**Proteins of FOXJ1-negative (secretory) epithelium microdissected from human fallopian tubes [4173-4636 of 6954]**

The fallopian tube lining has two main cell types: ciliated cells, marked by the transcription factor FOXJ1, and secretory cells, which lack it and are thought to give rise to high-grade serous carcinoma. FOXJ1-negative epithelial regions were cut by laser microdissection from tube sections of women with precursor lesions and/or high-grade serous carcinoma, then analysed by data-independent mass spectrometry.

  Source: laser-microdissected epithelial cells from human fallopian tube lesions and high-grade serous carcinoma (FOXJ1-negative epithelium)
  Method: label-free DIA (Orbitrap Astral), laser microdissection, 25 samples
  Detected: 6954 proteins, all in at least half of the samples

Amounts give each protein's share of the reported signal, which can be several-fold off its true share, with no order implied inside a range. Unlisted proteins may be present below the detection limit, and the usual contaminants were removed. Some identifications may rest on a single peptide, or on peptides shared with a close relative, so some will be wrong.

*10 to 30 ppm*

| symbol | description |
| --- | --- |
| ABCD4 | Lysosomal cobalamin transporter ABCD4 |
| ABCF2 | ATP-binding cassette sub-family F member 2 |
| ACE | Angiotensin-converting enzyme |
| ACOT8 | Acyl-coenzyme A thioesterase 8 |
| ADGRE5 | Adhesion G protein-coupled receptor E5 |
| ADH1C | Alcohol dehydrogenase 1C |
| ADSS1 | Adenylosuccinate synthetase isozyme 1 |
| AFTPH | Aftiphilin |
| AGAP3 | Arf-GAP with GTPase, ANK repeat and PH domain-containing protein 3 |
| AGFG2 | Arf-GAP domain and FG repeat-containing protein 2 |
| AKT2 | RAC-beta serine/threonine-protein kinase |
| ALG12 | Dol-P-Man:Man(7)GlcNAc(2)-PP-Dol alpha-1,6-mannosyltransferase |
| ALKBH4 | Alpha-ketoglutarate-dependent dioxygenase alkB homolog 4 |
| AMBP | Protein AMBP |
| AMFR | E3 ubiquitin-protein ligase AMFR |
| AMT | Aminomethyltransferase, mitochondrial |
| ANAPC1 | Anaphase-promoting complex subunit 1 |
| ANAPC7 | Anaphase-promoting complex subunit 7 |
| ANKRD28 | Serine/threonine-protein phosphatase 6 regulatory ankyrin repeat subunit A |
| ANO6 | Anoctamin-6 |
| AP3S1 | AP-3 complex subunit sigma-1 |
| ARB2A | Cotranscriptional regulator ARB2A |
| ARHGAP12 | Rho GTPase-activating protein 12 |
| ARHGAP32 | Rho GTPase-activating protein 32 |
| ARHGAP35 | Rho GTPase-activating protein 35 |
| ARHGAP5 | Rho GTPase-activating protein 5 |
| ARHGEF11 | Rho guanine nucleotide exchange factor 11 |
| ARHGEF18 | Rho guanine nucleotide exchange factor 18 |
| ARHGEF5 | Rho guanine nucleotide exchange factor 5 |
| ARID3C | AT-rich interactive domain-containing protein 3C |
| ATG2B | Autophagy-related protein 2 homolog B |
| ATL2 | Atlastin-2 |
| ATP5MJ | ATP synthase F(0) complex subunit j, mitochondrial |
| ATP6AP2 | Renin receptor |
| ATP6V1C1 | V-type proton ATPase subunit C 1 |
| ATP9A | Probable phospholipid-transporting ATPase IIA |
| ATPAF2 | ATP synthase mitochondrial F1 complex assembly factor 2 |
| AVIL | Advillin |
| BARGIN | Bargin |
| BBS5 | BBSome complex member BBS5 |
| BBS9 | Protein PTHB1 |
| BBX | HMG box transcription factor BBX |
| BCCIP | BRCA2 and CDKN1A-interacting protein |
| BCL9 | B-cell CLL/lymphoma 9 protein |
| BCR | Breakpoint cluster region protein |
| BID | BH3-interacting domain death agonist |
| BIRC2 | Baculoviral IAP repeat-containing protein 2 |
| BLOC1S4 | Biogenesis of lysosome-related organelles complex 1 subunit 4 |
| BMP2K | BMP-2-inducible protein kinase |
| BOLA1 | BolA-like protein 1 |
| BRD1 | Bromodomain-containing protein 1 |
| BRD2 | Bromodomain-containing protein 2 |
| BSCL2 | Seipin |
| BTAF1 | TATA-binding protein-associated factor 172 |
| C19orf53 | Leydig cell tumor 10 kDa protein homolog |
| CAB39L | Calcium-binding protein 39-like |
| CABIN1 | Calcineurin-binding protein cabin-1 |
| CACHD1 | VWFA and cache domain-containing protein 1 |
| CACUL1 | CDK2-associated and cullin domain-containing protein 1 |
| CADM4 | Cell adhesion molecule 4 |
| CASP6 | Caspase-6 |
| CAV1 | Caveolin-1 |
| CAVIN3 | Caveolae-associated protein 3 |
| CCDC127 | Coiled-coil domain-containing protein 127 |
| CCDC25 | Coiled-coil domain-containing protein 25 |
| CCDC57 | Coiled-coil domain-containing protein 57 |
| CCZ1B/CCZ1 | Vacuolar fusion protein CCZ1 homolog B |
| CDC27 | Cell division cycle protein 27 homolog |
| CDC42BPG | Serine/threonine-protein kinase MRCK gamma |
| CDC42EP1 | Cdc42 effector protein 1 |
| CDCP1 | CUB domain-containing protein 1 |
| CDK2 | Cyclin-dependent kinase 2 |
| CELF2 | CUGBP Elav-like family member 2 |
| CENPA | Histone H3-like centromeric protein A |
| CENPB | Major centromere autoantigen B |
| CENPC | Centromere protein C |
| CEP128 | Centrosomal protein of 128 kDa |
| CEP170B | Centrosomal protein of 170 kDa protein B |
| CEP290 | Centrosomal protein of 290 kDa |
| CEP97 | Centrosomal protein of 97 kDa |
| CFAP251 | Cilia- and flagella-associated protein 251 |
| CFAP57 | Cilia- and flagella-associated protein 57 |
| CHMP2B | Charged multivesicular body protein 2b |
| CHPF | Chondroitin sulfate synthase 2 |
| CHRAC1 | Chromatin accessibility complex protein 1 |
| CIAO2A | Cytosolic iron-sulfur assembly component 2A |
| CIBAR2 | CBY1-interacting BAR domain-containing protein 2 |
| CLPB | Mitochondrial disaggregase |
| CNKSR1 | Connector enhancer of kinase suppressor of ras 1 |
| CNOT11 | CCR4-NOT transcription complex subunit 11 |
| CNOT6L | CCR4-NOT transcription complex subunit 6-like |
| CNOT7 | CCR4-NOT transcription complex subunit 7 |
| COIL | Coilin |
| COL12A1 | Collagen alpha-1(XII) chain |
| COMMD3 | COMM domain-containing protein 3 |
| COPS7B | COP9 signalosome complex subunit 7b |
| CORO2A | Coronin-2A |
| COTL1 | Coactosin-like protein |
| CRISP3 | Cysteine-rich secretory protein 3 |
| CRTC1 | CREB-regulated transcription coactivator 1 |
| CRTC2 | CREB-regulated transcription coactivator 2 |
| CTDSPL2 | CTD small phosphatase-like protein 2 |
| CTPS1 | CTP synthase 1 |
| CTSL | Procathepsin L |
| CUX1 | Homeobox protein cut-like 1 |
| CWC22 | Pre-mRNA-splicing factor CWC22 homolog |
| CWC27 | Spliceosome-associated protein CWC27 homolog |
| CXXC5 | CXXC-type zinc finger protein 5 |
| CYP4F12 | Cytochrome P450 4F12 |
| DCAF8 | DDB1- and CUL4-associated factor 8 |
| DCLK1 | Serine/threonine-protein kinase DCLK1 |
| DCUN1D5 | DCN1-like protein 5 |
| DDHD2 | Triacylglycerol hydrolase DDHD2 |
| DDX20 | Probable ATP-dependent RNA helicase DDX20 |
| DDX49 | Probable ATP-dependent RNA helicase DDX49 |
| DERL2 | Derlin-2 |
| DFFB | DNA fragmentation factor subunit beta |
| DHX35 | Probable ATP-dependent RNA helicase DHX35 |
| DIMT1 | Dimethyladenosine transferase |
| DIP2B | Disco-interacting protein 2 homolog B |
| DMBT1 | Scavenger receptor cysteine-rich domain-containing protein DMBT1 |
| DNAAF10 | Dynein axonemal assembly factor 10 |
| DNAAF2 | Protein kintoun |
| DNAH2 | Dynein axonemal heavy chain 2 |
| DNAH6 | Dynein axonemal heavy chain 6 |
| DNAJB12 | DnaJ homolog subfamily B member 12 |
| DNTTIP1 | Deoxynucleotidyltransferase terminal-interacting protein 1 |
| DOCK6 | Dedicator of cytokinesis protein 6 |
| DPP9 | Dipeptidyl peptidase 9 |
| DR1 | Protein Dr1 |
| DUS3L | tRNA-dihydrouridine(47) synthase [NAD(P)(+)]-like |
| E2F4 | Transcription factor E2F4 |
| ECM1 | Extracellular matrix protein 1 |
| EFHC2 | EF-hand domain-containing family member C2 |
| ELMO2 | Engulfment and cell motility protein 2 |
| ELOA | Elongin-A |
| EMC3 | ER membrane protein complex subunit 3 |
| EPB41 | Protein 4.1 |
| ERCC2 | General transcription and DNA repair factor IIH helicase subunit XPD |
| ERCC4 | DNA repair endonuclease XPF |
| EXOC6 | Exocyst complex component 6 |
| EXOC6B | Exocyst complex component 6B |
| EXOSC3 | Exosome complex component RRP40 |
| FAM110C | Protein FAM110C |
| FAM114A1 | Protein NOXP20 |
| FAM50B | Protein FAM50B |
| FARS2 | Phenylalanine--tRNA ligase, mitochondrial |
| FBXO4 | F-box only protein 4 |
| FBXO7 | F-box only protein 7 |
| FBXW9 | F-box/WD repeat-containing protein 9 |
| FCGR3A | Low affinity immunoglobulin gamma Fc region receptor III-A |
| FLYWCH2 | FLYWCH family member 2 |
| FMNL1 | Formin-like protein 1 |
| FMO2 | Flavin-containing monooxygenase 2 |
| FNDC3A | Fibronectin type-III domain-containing protein 3A |
| FNTB | Protein farnesyltransferase subunit beta |
| FREM2 | FRAS1-related extracellular matrix protein 2 |
| FXR2 | RNA-binding protein FXR2 |
| GABARAP/GABARAPL1 | Gamma-aminobutyric acid receptor-associated protein |
| GATA6 | Transcription factor GATA-6 |
| GCFC2 | Intron Large complex component GCFC2 |
| GDAP1 | Ganglioside-induced differentiation-associated protein 1 |
| GDPGP1 | GDP-D-glucose phosphorylase 1 |
| GGCX | Vitamin K-dependent gamma-carboxylase |
| GGH | Gamma-glutamyl hydrolase |
| GIPC1 | PDZ domain-containing protein GIPC1 |
| GLE1 | mRNA export factor GLE1 |
| GMPR2 | GMP reductase 2 |
| GNL2 | Nucleolar GTP-binding protein 2 |
| GPS2 | G protein pathway suppressor 2 |
| GPX8 | Probable glutathione peroxidase 8 |
| GSDMA | Gasdermin-A |
| GTF2A2 | Transcription initiation factor IIA subunit 2 |
| GUF1 | Translation factor GUF1, mitochondrial |
| GUK1 | Guanylate kinase |
| GULP1 | PTB domain-containing engulfment adapter protein 1 |
| HACD2 | Very-long-chain (3R)-3-hydroxyacyl-CoA dehydratase 2 |
| HDAC4 | Histone deacetylase 4 |
| HEATR3 | HEAT repeat-containing protein 3 |
| HEATR5B | HEAT repeat-containing protein 5B |
| HLA-E | HLA class I histocompatibility antigen, alpha chain E |
| HMBS | Porphobilinogen deaminase |
| HOMEZ | Homeobox and leucine zipper protein Homez |
| HOOK3 | Protein Hook homolog 3 |
| HPS6 | BLOC-2 complex member HPS6 |
| IBA57 | Iron-sulfur cluster assembly factor IBA57, mitochondrial |
| ICA1 | Islet cell autoantigen 1 |
| IDH3G | Isocitrate dehydrogenase [NAD] subunit gamma, mitochondrial |
| IDI1 | Isopentenyl-diphosphate Delta-isomerase 1 |
| IFIT1 | Antiviral innate immune response effector IFIT1 |
| IFIT5 | Interferon-induced protein with tetratricopeptide repeats 5 |
| IGHV1OR15-1 | Immunoglobulin heavy variable 1/OR15-1 (non-functional) |
| IGSF9 | Protein turtle homolog A |
| IL16 | Pro-interleukin-16 |
| INO80 | Chromatin-remodeling ATPase INO80 |
| INPP1 | Inositol polyphosphate 1-phosphatase |
| INTS4 | Integrator complex subunit 4 |
| IRF2BP2 | Interferon regulatory factor 2-binding protein 2 |
| ITCH | E3 ubiquitin-protein ligase Itchy homolog |
| ITGB6 | Integrin beta-6 |
| ITIH4 | Inter-alpha-trypsin inhibitor heavy chain H4 |
| ITM2B | Integral membrane protein 2B |
| ITPA | Inosine triphosphate pyrophosphatase |
| JMJD7 | Bifunctional peptidase and (3S)-lysyl hydroxylase JMJD7 |
| JPT1 | Jupiter microtubule associated homolog 1 |
| KANK2 | KN motif and ankyrin repeat domain-containing protein 2 |
| KCTD18 | BTB/POZ domain-containing protein KCTD18 |
| KDM5A | Lysine-specific demethylase 5A |
| KEAP1 | Kelch-like ECH-associated protein 1 |
| KGD4 | Alpha-ketoglutarate dehydrogenase component 4 |
| KIDINS220 | Kinase D-interacting substrate of 220 kDa |
| KIRREL1 | Kin of IRRE-like protein 1 |
| KLHL26 | Kelch-like protein 26 |
| LAMTOR2 | Ragulator complex protein LAMTOR2 |
| LANCL2 | LanC-like protein 2 |
| LEO1 | RNA polymerase-associated protein LEO1 |
| LETMD1 | LETM1 domain-containing protein 1 |
| LGALS4 | Galectin-4 |
| LGALSL | Galectin-related protein |
| LIG4 | DNA ligase 4 |
| LIMCH1 | LIM and calponin homology domains-containing protein 1 |
| LIMD1 | LIM domain-containing protein 1 |
| LPGAT1 | Acyl-CoA:lysophosphatidylglycerol acyltransferase 1 |
| LPIN2 | Phosphatidate phosphatase LPIN2 |
| LRCH1 | Leucine-rich repeat and calponin homology domain-containing protein 1 |
| LRSAM1 | E3 ubiquitin-protein ligase LRSAM1 |
| LSM14B | Protein LSM14 homolog B |
| LUC7L | Putative RNA-binding protein Luc7-like 1 |
| LY75 | Lymphocyte antigen 75 |
| LYRM4 | LYR motif-containing protein 4 |
| MAP2K3 | Dual specificity mitogen-activated protein kinase kinase 3 |
| MAP9 | Microtubule-associated protein 9 |
| MARCKSL1 | MARCKS-related protein |
| MAST4 | Microtubule-associated serine/threonine-protein kinase 4 |
| MB | Myoglobin |
| MCM4 | DNA replication licensing factor MCM4 |
| MCMBP | Mini-chromosome maintenance complex-binding protein |
| ME3 | NADP-dependent malic enzyme, mitochondrial |
| MEAF6 | Chromatin modification-related protein MEAF6 |
| MED14 | Mediator of RNA polymerase II transcription subunit 14 |
| MED16 | Mediator of RNA polymerase II transcription subunit 16 |
| MFAP1 | Microfibrillar-associated protein 1 |
| MFN2 | Mitofusin-2 |
| MGAT1 | Alpha-1,3-mannosyl-glycoprotein 2-beta-N-acetylglucosaminyltransferase |
| MGMT | Methylated-DNA--protein-cysteine methyltransferase |
| MINPP1 | Multiple inositol polyphosphate phosphatase 1 |
| MMAA | Methylmalonic aciduria type A protein, mitochondrial |
| MMGT1 | ER membrane protein complex subunit 5 |
| MOB2 | MOB kinase activator 2 |
| MOB3A | MOB kinase activator 3A |
| MON2 | Protein MON2 homolog |
| MRPL35 | Large ribosomal subunit protein bL35m |
| MRPL55 | Large ribosomal subunit protein mL55 |
| MRPS15 | Small ribosomal subunit protein uS15m |
| MRPS35 | Small ribosomal subunit protein mS35 |
| MRTFB | Myocardin-related transcription factor B |
| MSL3 | MSL complex subunit 3 |
| MT-ND5 | NADH-ubiquinone oxidoreductase chain 5 |
| MTARC2 | Mitochondrial amidoxime reducing component 2 |
| MTFR1L | Mitochondrial fission regulator 1-like |
| MTHFSD | Methenyltetrahydrofolate synthase domain-containing protein |
| MTX1 | Metaxin-1 |
| MTX3 | Metaxin-3 |
| NAA10 | N-alpha-acetyltransferase 10 |
| NCOA2 | Nuclear receptor coactivator 2 |
| NDC1 | Nucleoporin NDC1 |
| NDUFA3 | NADH dehydrogenase [ubiquinone] 1 alpha subcomplex subunit 3 |
| NDUFAF7 | Protein arginine methyltransferase NDUFAF7, mitochondrial |
| NEDD4L | E3 ubiquitin-protein ligase NEDD4-like |
| NF1 | Neurofibromin |
| NFIA | Nuclear factor 1 A-type |
| NKRF | NF-kappa-B-repressing factor |
| NLRP2 | NACHT, LRR and PYD domains-containing protein 2 |
| NOL4L | Nucleolar protein 4-like |
| NOL7 | U3 small nucleolar RNA-associated protein NOL7 |
| NPHP1 | Nephrocystin-1 |
| NPR1 | Atrial natriuretic peptide receptor 1 |
| NRBP2 | Nuclear receptor-binding protein 2 |
| NSD3 | Histone-lysine N-methyltransferase NSD3 |
| NSUN5 | 28S rRNA (cytosine-C(5))-methyltransferase |
| NUP42 | Nucleoporin NUP42 |
| OAT | Ornithine aminotransferase, mitochondrial |
| OBSL1 | Obscurin-like protein 1 |
| ODAD1 | Outer dynein arm-docking complex subunit 1 |
| ORC2 | Origin recognition complex subunit 2 |
| OSBPL9 | Oxysterol-binding protein-related protein 9 |
| OTULIN | Ubiquitin thioesterase otulin |
| OXSM | 3-oxoacyl-[acyl-carrier-protein] synthase, mitochondrial |
| PAFAH2 | Platelet-activating factor acetylhydrolase 2, cytoplasmic |
| PARD3 | Partitioning defective 3 homolog |
| PARP10 | Protein mono-ADP-ribosyltransferase PARP10 |
| PARP14 | Protein mono-ADP-ribosyltransferase PARP14 |
| PAXBP1 | PAX3- and PAX7-binding protein 1 |
| PCDH1 | Protocadherin-1 |
| PCIF1 | mRNA (2'-O-methyladenosine-N(6)-)-methyltransferase |
| PCP4 | Calmodulin regulator protein PCP4 |
| PDCL | Phosducin-like protein |
| PDE4DIP | Myomegalin |
| PHF1 | PHD finger protein 1 |
| PHF14 | PHD finger protein 14 |
| PI4K2A | Phosphatidylinositol 4-kinase type 2-alpha |
| PICK1 | PRKCA-binding protein |
| PKP1 | Plakophilin-1 |
| PLBD1 | Phospholipase B-like 1 |
| PLCG2 | 1-phosphatidylinositol 4,5-bisphosphate phosphodiesterase gamma-2 |
| PLEKHA1 | Pleckstrin homology domain-containing family A member 1 |
| PLEKHF2 | Pleckstrin homology domain-containing family F member 2 |
| PLEKHG4 | Puratrophin-1 |
| PLRG1 | Pleiotropic regulator 1 |
| PNISR | Arginine/serine-rich protein PNISR |
| PNKD | Probable thioesterase PNKD |
| POC1B | POC1 centriolar protein homolog B |
| POGK | Pogo transposable element with KRAB domain |
| POLB | DNA polymerase beta |
| POLD3 | DNA polymerase delta subunit 3 |
| POLG | DNA polymerase subunit gamma-1 |
| POLR2M | DNA-directed RNA polymerase II subunit GRINL1A |
| PPM1H | Protein phosphatase 1H |
| PPP4R1 | Serine/threonine-protein phosphatase 4 regulatory subunit 1 |
| PREX1 | Phosphatidylinositol 3,4,5-trisphosphate-dependent Rac exchanger 1 protein |
| PRKAA2 | 5'-AMP-activated protein kinase catalytic subunit alpha-2 |
| PRPF40B | Pre-mRNA-processing factor 40 homolog B |
| PRR4 | Proline-rich protein 4 |
| PRRC2B | Protein PRRC2B |
| PTK2B | Protein-tyrosine kinase 2-beta |
| QRICH1 | Transcriptional regulator QRICH1 |
| RAB24 | Ras-related protein Rab-24 |
| RAB4B | Ras-related protein Rab-4B |
| RALBP1 | RalA-binding protein 1 |
| RANBP10 | Ran-binding protein 10 |
| RANBP9 | Ran-binding protein 9 |
| RAP1GDS1 | Rap1 GTPase-GDP dissociation stimulator 1 |
| RASA1 | Ras GTPase-activating protein 1 |
| RB1 | Retinoblastoma-associated protein |
| RBM22 | Pre-mRNA-splicing factor RBM22 |
| RBM6 | RNA-binding protein 6 |
| RDH13 | Retinol dehydrogenase 13 |
| RECQL5 | ATP-dependent DNA helicase Q5 |
| RELCH | RAB11-binding protein RELCH |
| RFX3 | Transcription factor RFX3 |
| RILPL1 | RILP-like protein 1 |
| RIPK1 | Receptor-interacting serine/threonine-protein kinase 1 |
| RNF123 | E3 ubiquitin-protein ligase RNF123 |
| RNF169 | E3 ubiquitin-protein ligase RNF169 |
| RPAP1 | RNA polymerase II-associated protein 1 |
| RPP25L | Ribonuclease P protein subunit p25-like protein |
| RPS6KA5 | Ribosomal protein S6 kinase alpha-5 |
| RRAD | GTP-binding protein RAD |
| RSF1 | Remodeling and spacing factor 1 |
| RSPH3 | Radial spoke head protein 3 homolog |
| RTN4IP1 | NAD(P)H oxidoreductase RTN4IP1, mitochondrial |
| RWDD1 | RWD domain-containing protein 1 |
| RXRB | Retinoic acid receptor RXR-beta |
| SAMD9 | Sterile alpha motif domain-containing protein 9 |
| SAR1B | Small COPII coat GTPase SAR1B |
| SAT2 | Thialysine N-epsilon-acetyltransferase |
| SDAD1 | Protein SDA1 homolog |
| SDCBP | Syntenin-1 |
| SEC63 | Translocation protein SEC63 homolog |
| SEL1L | Protein sel-1 homolog 1 |
| SEMA4B | Semaphorin-4B |
| SENP8 | Sentrin-specific protease 8 |
| SEPTIN6 | Septin-6 |
| SERPINF1 | Pigment epithelium-derived factor |
| SETDB1 | Histone-lysine N-methyltransferase SETDB1 |
| SFXN4 | Sideroflexin-4 |
| SHC1 | SHC-transforming protein 1 |
| SHOC2 | Leucine-rich repeat protein SHOC-2 |
| SIRT2 | NAD-dependent protein deacetylase sirtuin-2 |
| SLC12A9 | Solute carrier family 12 member 9 |
| SLC25A29 | Mitochondrial basic amino acids transporter |
| SLC27A4 | Long-chain fatty acid transport protein 4 |
| SLC33A1 | Acetyl-coenzyme A transporter 1 |
| SLC39A10 | Zinc transporter ZIP10 |
| SMG1 | Serine/threonine-protein kinase SMG1 |
| SMG5 | Nonsense-mediated mRNA decay factor SMG5 |
| SMG6 | Telomerase-binding protein EST1A |
| SMG8 | Nonsense-mediated mRNA decay factor SMG8 |
| SMURF1 | E3 ubiquitin-protein ligase SMURF1 |
| SMYD3 | Histone-lysine N-methyltransferase SMYD3 |
| SNRPF | Small nuclear ribonucleoprotein F |
| SP1 | Transcription factor Sp1 |
| SPACA9 | Sperm acrosome-associated protein 9 |
| SPATS2L | SPATS2-like protein |
| SPECC1L | Cytospin-A |
| SPG11 | Spatacsin |
| SQSTM1 | Sequestosome-1 |
| SSU72 | RNA polymerase II subunit A C-terminal domain phosphatase SSU72 |
| STAM | Signal transducing adapter molecule 1 |
| STAMBP | STAM-binding protein |
| STBD1 | Starch-binding domain-containing protein 1 |
| STK38L | Serine/threonine-protein kinase 38-like |
| STRN4 | Striatin-4 |
| STX18 | Syntaxin-18 |
| SUGP1 | SURP and G-patch domain-containing protein 1 |
| SYNPO | Synaptopodin |
| SYNRG | Synergin gamma |
| SZRD1 | SUZ RNA-binding domain-containing |
| TAOK3 | Serine/threonine-protein kinase TAO3 |
| TARS3 | Threonine--tRNA ligase 2, cytoplasmic |
| TATDN3 | Deoxyribonuclease TATDN3 |
| TBC1D22A | TBC1 domain family member 22A |
| TBCE | Tubulin-specific chaperone E |
| TBCEL | Tubulin-specific chaperone cofactor E-like protein |
| TCF20 | Transcription factor 20 |
| TCTN3 | Tectonic-3 |
| TEKT3 | Tektin-3 |
| TEP1 | Telomerase protein component 1 |
| TIMM21 | Mitochondrial import inner membrane translocase subunit Tim21 |
| TIMMDC1 | Complex I assembly factor TIMMDC1, mitochondrial |
| TLE1 | Transducin-like enhancer protein 1 |
| TMCO1 | Calcium load-activated calcium channel |
| TMEM126A | Transmembrane protein 126A |
| TMEM214 | Transmembrane protein 214 |
| TMEM87A | Transmembrane protein 87A |
| TMF1 | TATA element modulatory factor |
| TNRC18 | Trinucleotide repeat-containing gene 18 protein |
| TNS2 | Tensin-2 |
| TOR3A | Torsin-3A |
| TOX4 | TOX high mobility group box family member 4 |
| TRAF2 | TNF receptor-associated factor 2 |
| TRAF3IP1 | TRAF3-interacting protein 1 |
| TRAPPC1 | Trafficking protein particle complex subunit 1 |
| TRIM3 | Tripartite motif-containing protein 3 |
| TRIM47 | E3 ubiquitin-protein ligase TRIM47 |
| TRMT2A | tRNA (uracil-5-)-methyltransferase homolog A |
| TRMT6 | tRNA (adenine(58)-N(1))-methyltransferase non-catalytic subunit TRM6 |
| TSEN34 | tRNA-splicing endonuclease subunit Sen34 |
| TSPYL5 | Testis-specific Y-encoded-like protein 5 |
| TTC19 | Tetratricopeptide repeat protein 19, mitochondrial |
| TTC21A | Tetratricopeptide repeat protein 21A |
| TTC4 | Tetratricopeptide repeat protein 4 |
| UBE2L6 | Ubiquitin/ISG15-conjugating enzyme E2 L6 |
| URI1 | Unconventional prefoldin RPB5 interactor 1 |
| USF2 | Upstream stimulatory factor 2 |
| USP21 | Ubiquitin carboxyl-terminal hydrolase 21 |
| VPS37A | Vacuolar protein sorting-associated protein 37A |
| VSIG2 | V-set and immunoglobulin domain-containing protein 2 |
| VWA3B | von Willebrand factor A domain-containing protein 3B |
| WDR25 | WD repeat-containing protein 25 |
| WDR26 | WD repeat-containing protein 26 |
| WHR1 | Winged helix repair factor 1 |
| WT1 | Wilms tumor protein |
| XPA | DNA repair protein complementing XP-A cells |
| XPNPEP3 | Xaa-Pro aminopeptidase 3 |
| XRCC4 | DNA repair protein XRCC4 |
| XRN1 | 5'-3' exoribonuclease 1 |
| YIF1A | Protein YIF1A |
| YTHDF3 | YTH domain-containing family protein 3 |
| ZBED1 | E3 SUMO-protein ligase ZBED1 |
| ZBTB10 | Zinc finger and BTB domain-containing protein 10 |
| ZC3H18 | Zinc finger CCCH domain-containing protein 18 |
| ZC3H7A | Zinc finger CCCH domain-containing protein 7A |
| ZC3HC1 | Zinc finger C3HC-type protein 1 |
| ZDHHC13 | Palmitoyltransferase ZDHHC13 |
| ZDHHC5 | Palmitoyltransferase ZDHHC5 |
| ZFYVE1 | Zinc finger FYVE domain-containing protein 1 |
| ZMIZ1 | Zinc finger MIZ domain-containing protein 1 |
| ZMYM3 | Zinc finger MYM-type protein 3 |
| ZMYND8 | MYND-type zinc finger-containing chromatin reader ZMYND8 |
| ZNF219 | Zinc finger protein 219 |
| ZNF865 | Zinc finger protein 865 |
| ZSCAN18 | Zinc finger and SCAN domain-containing protein 18 |
| ZW10 | Centromere/kinetochore protein zw10 homolog |